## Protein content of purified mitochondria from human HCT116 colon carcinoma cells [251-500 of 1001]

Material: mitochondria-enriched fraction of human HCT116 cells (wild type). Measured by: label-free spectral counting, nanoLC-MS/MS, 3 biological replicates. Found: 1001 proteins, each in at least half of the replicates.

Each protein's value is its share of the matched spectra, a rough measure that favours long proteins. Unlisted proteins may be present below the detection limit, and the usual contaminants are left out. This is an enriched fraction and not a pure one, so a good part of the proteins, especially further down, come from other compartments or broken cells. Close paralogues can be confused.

symbol	abundance (%)	detected_in	usual_location
COA7	0.094	3/3	mitochondrion
BAX	0.094	3/3	mitochondrion and cytoplasm
ECSIT	0.093	3/3	cytoplasm and nucleus
MTX1	0.093	3/3	membrane and mitochondrion
CYB5B	0.093	3/3	mitochondrion
NDUFB4	0.092	3/3	mitochondrion
PDIA4	0.091	3/3	endoplasmic reticulum and melanosome
CHCHD2	0.09	3/3	nucleus and mitochondrion
DAP3	0.089	3/3	mitochondrion
RPL8	0.089	3/3	cytoplasm
P0DOX5	0.088	3/3	secreted and cell membrane
ATAD3B	0.088	3/3	mitochondrion
SLC25A22	0.088	3/3	mitochondrion
MRPL39	0.086	3/3	mitochondrion
NDUFS5	0.086	3/3	mitochondrion
CHCHD1	0.086	3/3	mitochondrion and nucleus
NDUFV2	0.086	3/3	mitochondrion
ATP5MG	0.086	3/3	mitochondrion
ATP5F1E	0.085	3/3	mitochondrion
MCAT	0.085	3/3	mitochondrion
UQCC2	0.085	3/3	mitochondrion
HARS2	0.085	3/3	mitochondrion
HSDL2	0.084	3/3	peroxisome and mitochondrion
TST	0.084	3/3	mitochondrion
MPST	0.084	3/3	cytoplasm and mitochondrion
SUPV3L1	0.084	3/3	nucleus and mitochondrion
PTCD3	0.083	3/3	mitochondrion
MAOB	0.083	3/3	mitochondrion
MRPL4	0.083	3/3	mitochondrion
HSP90AB1	0.083	3/3	cytoplasm and melanosome
MRM1	0.083	3/3	mitochondrion
MRPL1	0.083	3/3	mitochondrion
ATP5ME	0.082	3/3	mitochondrion
APOOL	0.082	3/3	mitochondrion
NOA1	0.081	3/3	mitochondrion
NDUFB9	0.081	3/3	mitochondrion
AHNAK	0.08	3/3	nucleus
NDUFS2	0.08	3/3	mitochondrion
PTGES2	0.08	3/3	Golgi and cytoplasm
ERAL1	0.08	3/3	mitochondrion
SAMM50	0.079	3/3	mitochondrion and cytoplasm
AGPAT5	0.079	3/3	endoplasmic reticulum and nucleus
DNAJC11	0.079	3/3	mitochondrion
HMGN1	0.078	3/3	nucleus and cytoplasm
NDUFA9	0.078	3/3	mitochondrion
FAF2	0.078	3/3	cytoplasm and lipid droplet
DNAJA3	0.078	3/3	mitochondrion and cytoplasm
RPN1	0.078	3/3	endoplasmic reticulum and melanosome
MRPL34	0.078	3/3	mitochondrion
MRPL46	0.077	3/3	mitochondrion
MRPS28	0.077	3/3	mitochondrion
CLPB	0.077	3/3	mitochondrion
POLDIP2	0.076	3/3	mitochondrion and nucleus
MRM3	0.076	3/3	mitochondrion
CCDC51	0.074	3/3	mitochondrion
NDUFA6	0.074	3/3	mitochondrion
NDUFA4	0.074	3/3	mitochondrion
SCO2	0.073	3/3	mitochondrion
NIPSNAP2	0.072	3/3	mitochondrion
CRYZ	0.072	3/3	cytoplasm
MIPEP	0.071	3/3	mitochondrion
MRPS2	0.071	3/3	mitochondrion
RAB5C	0.071	3/3	cell membrane and early endosome membrane
NDUFS7	0.071	3/3	mitochondrion
PTRH2	0.07	3/3	mitochondrion
DBT	0.07	3/3	mitochondrion
MRPL58	0.07	3/3	mitochondrion
MRPL13	0.07	3/3	mitochondrion
TIMM21	0.069	3/3	mitochondrion
L2HGDH	0.069	3/3	mitochondrion
ATP5MF	0.068	3/3	mitochondrion
ACADSB	0.068	3/3	mitochondrion
NDUFC2	0.068	3/3	mitochondrion
CPT2	0.067	3/3	mitochondrion
DIABLO	0.067	3/3	mitochondrion and cytoplasm
COA3	0.067	3/3	mitochondrion
TXNRD2	0.067	3/3	mitochondrion
PUS1	0.067	3/3	mitochondrion and nucleus
PDPR	0.066	3/3	mitochondrion
NDUFA5	0.066	3/3	mitochondrion
MRPS33	0.066	3/3	mitochondrion
DDX28	0.065	3/3	nucleus and mitochondrion
TMPO	0.065	3/3	nucleus and chromosome
GSTK1	0.065	3/3	peroxisome
LRRC59	0.065	3/3	microsome membrane and endoplasmic reticulum
MCCC2	0.064	3/3	mitochondrion
CPS1	0.064	3/3	mitochondrion and nucleus
NDUFS4	0.064	3/3	mitochondrion
SEC61B	0.064	3/3	endoplasmic reticulum
MRPL37	0.064	3/3	mitochondrion
ALDOA	0.063	3/3	cytoplasm and myofibril
MIX23	0.063	3/3	
LARS2	0.063	3/3	mitochondrion
HIGD1A	0.063	3/3	mitochondrion
HMGB1	0.062	3/3	nucleus and chromosome
NDUFA2	0.062	3/3	mitochondrion
MRPS15	0.062	3/3	mitochondrion
ATP2A2	0.061	3/3	endoplasmic reticulum and sarcoplasmic reticulum membrane
MTNAP1	0.061	3/3	mitochondrion
TJP1	0.06	3/3	cell membrane and cell junction
BCKDK	0.06	3/3	mitochondrion
MRPS21	0.06	3/3	mitochondrion
ATP5MK	0.06	3/3	mitochondrion
MRPS11	0.06	3/3	mitochondrion
TOR1AIP1	0.059	3/3	nucleus
MRPL40	0.059	3/3	mitochondrion
PPIB	0.059	3/3	virion and endoplasmic reticulum
FDX1	0.059	3/3	mitochondrion
MRPL19	0.058	3/3	mitochondrion
MAVS	0.058	3/3	mitochondrion and peroxisome
IVD	0.058	3/3	mitochondrion
ECI2	0.058	3/3	mitochondrion and peroxisome
ABHD11	0.057	3/3	mitochondrion
MRPL9	0.056	3/3	mitochondrion
PC	0.055	3/3	mitochondrion
DSG2	0.054	3/3	cell membrane and cell junction
MRPL12	0.054	3/3	mitochondrion
SMIM20	0.054	3/3	mitochondrion and secreted
ALDH6A1	0.054	3/3	mitochondrion
MRRF	0.054	3/3	mitochondrion
CAT	0.054	3/3	peroxisome
PCCB	0.054	3/3	mitochondrion
HSPB1	0.053	3/3	cytoplasm and nucleus
H2BC11	0.053	3/3	nucleus and chromosome
ISCU	0.053	3/3	mitochondrion and cytoplasm
HNRNPM	0.053	3/3	nucleus and nucleolus
NLRP2	0.053	3/3	cytoplasm
COX7B	0.053	3/3	mitochondrion
SCO1	0.053	3/3	mitochondrion
HIBADH	0.053	3/3	mitochondrion
RRBP1	0.052	3/3	endoplasmic reticulum
EMD	0.052	3/3	nucleus
ALDH9A1	0.052	3/3	cytoplasm and cytosol
SEPTIN7	0.052	3/3	cytoplasm and chromosome
AGPS	0.052	3/3	peroxisome
H2AC7	0.051	3/3	nucleus and chromosome
PRORP	0.051	3/3	mitochondrion
RMDN1	0.051	3/3	cytoplasm and cytoskeleton
RPL24	0.05	3/3	cytoplasm
CISD1	0.05	3/3	mitochondrion
CKAP4	0.05	3/3	endoplasmic reticulum and cell membrane
MRPL51	0.05	3/3	mitochondrion
GCSH	0.049	3/3	mitochondrion
MRPL18	0.049	3/3	mitochondrion
VCP	0.049	3/3	cytoplasm and cytosol
PDIA6	0.049	3/3	endoplasmic reticulum and cell membrane
MRPS16	0.048	3/3	mitochondrion
MRPL27	0.048	3/3	mitochondrion
PTMA	0.048	3/3	nucleus
RBM14	0.048	3/3	nucleus and nucleolus
GSR	0.048	3/3	mitochondrion and cytoplasm
MRPL20	0.047	3/3	mitochondrion
MYL6	0.047	3/3	
RPL26	0.047	3/3	cytoplasm
RPL13	0.047	3/3	cytoplasm
POLG	0.047	3/3	mitochondrion
CMC1	0.047	3/3	mitochondrion
PTCD1	0.047	3/3	mitochondrion
RPL14	0.047	3/3	cytoplasm
NME2	0.047	3/3	cytoplasm and cell projection
SEPTIN2	0.047	3/3	cytoplasm and cytoskeleton
MRPL57	0.046	3/3	mitochondrion
MRPS12	0.046	3/3	mitochondrion
GTPBP10	0.046	3/3	nucleus and nucleolus
PPA2	0.046	3/3	mitochondrion
NONO	0.046	3/3	nucleus and nucleolus
YWHAZ	0.045	3/3	cytoplasm and melanosome
TFB2M	0.045	3/3	mitochondrion
NDUFB3	0.045	3/3	mitochondrion
HP1BP3	0.044	3/3	nucleus and chromosome
RPL29	0.044	3/3	cytoplasm
MRPL23	0.044	3/3	mitochondrion
GPT2	0.044	3/3	
RPL15	0.043	3/3	cytoplasm
COQ9	0.043	3/3	mitochondrion
HK1	0.043	3/3	mitochondrion and cytoplasm
SFPQ	0.043	3/3	nucleus and cytoplasm
RPL34	0.043	3/3	cytoplasm and cytosol
RPL17	0.043	3/3	cytoplasm
MT-CO2	0.043	3/3	mitochondrion
PKM	0.043	3/3	cytoplasm and nucleus
NDUFA1	0.042	3/3	mitochondrion
PRDX1	0.042	3/3	cytoplasm and melanosome
MRPL53	0.042	3/3	mitochondrion
QRSL1	0.042	3/3	mitochondrion
MRPL55	0.041	3/3	mitochondrion
PDF	0.041	3/3	mitochondrion
TUBA1B	0.041	3/3	cytoplasm and cytoskeleton
MRPS25	0.041	3/3	mitochondrion
AARS2	0.04	3/3	mitochondrion
BCAT2	0.04	3/3	mitochondrion
MACROD1	0.04	3/3	nucleus
PARP1	0.04	3/3	chromosome and nucleus
MCU	0.04	3/3	mitochondrion
RAB1A	0.04	3/3	Golgi and endoplasmic reticulum
ERP29	0.04	3/3	endoplasmic reticulum and melanosome
NQO1	0.04	3/3	cytoplasm and cytosol
RPL19	0.04	3/3	cytoplasm
DMAC2	0.039	3/3	mitochondrion
SURF1	0.039	3/3	mitochondrion
ACAA2	0.039	3/3	mitochondrion
MRPL50	0.039	3/3	mitochondrion
GRHPR	0.039	3/3	
TXNDC5	0.039	3/3	endoplasmic reticulum
PCCA	0.039	3/3	mitochondrion
FKBP8	0.038	3/3	mitochondrion
ETHE1	0.038	3/3	cytoplasm and nucleus
ALAS1	0.038	3/3	mitochondrion
SLC3A2	0.038	3/3	apical cell membrane and cell membrane
NLN	0.038	3/3	mitochondrion and cytoplasm
TMEM126A	0.037	3/3	mitochondrion
EXOG	0.037	3/3	mitochondrion
SLC2A1	0.037	3/3	cell membrane and melanosome
FAM3C	0.037	3/3	secreted and cytoplasmic vesicle
VAPA	0.036	3/3	endoplasmic reticulum and cell membrane
RPL3	0.036	3/3	nucleus and nucleolus
MICU1	0.036	3/3	mitochondrion
RCC1L	0.036	3/3	mitochondrion
GNB1	0.036	3/3	
TIMM23	0.036	3/3	mitochondrion
COX7A2L	0.036	3/3	mitochondrion
PRKCSH	0.035	3/3	endoplasmic reticulum
NCL	0.035	2/3	nucleus and nucleolus
SLC25A13	0.035	3/3	mitochondrion
DARS2	0.035	3/3	mitochondrion
MRPL44	0.035	3/3	mitochondrion
NUP35	0.035	3/3	nucleus and nuclear pore complex
EXD2	0.035	3/3	mitochondrion and nucleus
MMUT	0.035	3/3	mitochondrion and cytoplasm
RPL6	0.034	3/3	cytoplasm and cytosol
CALR	0.034	3/3	endoplasmic reticulum and cytoplasm
HDHD3	0.034	3/3	
SLC7A5	0.034	3/3	apical cell membrane and cell membrane
MRPL42	0.034	3/3	mitochondrion
MRPL22	0.034	3/3	mitochondrion
NDUFB11	0.033	3/3	mitochondrion
NUDT9	0.033	3/3	mitochondrion
COX5B	0.033	3/3	mitochondrion
SFXN4	0.033	3/3	mitochondrion
BSG	0.033	3/3	melanosome and cell membrane
ACSF2	0.033	3/3	mitochondrion
GATC	0.033	3/3	mitochondrion
HNRNPA2B1	0.033	3/3	nucleus and nucleoplasm
RPL7A	0.032	3/3	cytoplasm
MRPL35	0.032	3/3	mitochondrion
TOP1	0.032	3/3	nucleus and nucleolus
JUP	0.032	3/3	cell junction and adherens junction
SFXN3	0.032	3/3	mitochondrion
EARS2	0.032	3/3	mitochondrion
TIMM17A	0.032	3/3	mitochondrion